== RSU1 (Uncharacterized protein) in Gallus gallus ==

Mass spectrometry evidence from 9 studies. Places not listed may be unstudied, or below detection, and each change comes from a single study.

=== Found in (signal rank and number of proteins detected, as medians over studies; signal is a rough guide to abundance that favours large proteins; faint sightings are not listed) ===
- chondrogenic micromass culture — rank 970 of 5900 (1 study)
- embryonic fibroblasts — rank 730 of 2300 (1 study)
- brain — rank 1500 of 6300 (1 study)
- liver — rank 1400 of 5300 (1 study)
- DT40 cells — rank 1400 of 5100 (2 studies, 1200 to 1600)
- midbrain — rank 2000 of 5800 (1 study)
- bursa of Fabricius (Gallus gallus with Reticuloendotheliosis virus) — rank 2300 of 5600 (1 study)

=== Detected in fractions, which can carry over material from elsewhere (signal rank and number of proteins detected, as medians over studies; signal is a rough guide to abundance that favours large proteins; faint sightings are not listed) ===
- DT40 cells, chromatin — rank 1300 of 5700 (1 study)

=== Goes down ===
- chondrogenic micromass cultures from chicken embryonic limb bud chondroprogenitor cells | day 15 vs day 1 of chondrogenic culture | 2-fold (n=3)

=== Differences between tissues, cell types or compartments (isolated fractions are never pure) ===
- Gallus gallus embryo cells | migrasomes (collagen) vs cell body | 1.5-fold higher (n=3)